Ras-related protein Rab-36 (Rab36) in Mus musculus

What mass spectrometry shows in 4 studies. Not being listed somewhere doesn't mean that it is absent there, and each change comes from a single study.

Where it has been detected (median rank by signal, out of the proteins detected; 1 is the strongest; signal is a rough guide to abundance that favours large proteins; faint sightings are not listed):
• round spermatids — rank 2900 of 7000 (1 study)
• testis — rank 4800 of 8400 (1 study)
• primary neurons — rank 5800 of 9200 (1 study)
• MIN6 cells — rank 5800 of 8300 (1 study)

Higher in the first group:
• zygotene vs leptotene spermatocytes [sorted male germ cells from mouse testis]: 2.2-fold (n=3)

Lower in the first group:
• round spermatids vs late diplotene spermatocytes [sorted male germ cells from mouse testis]: 2-fold (n=3)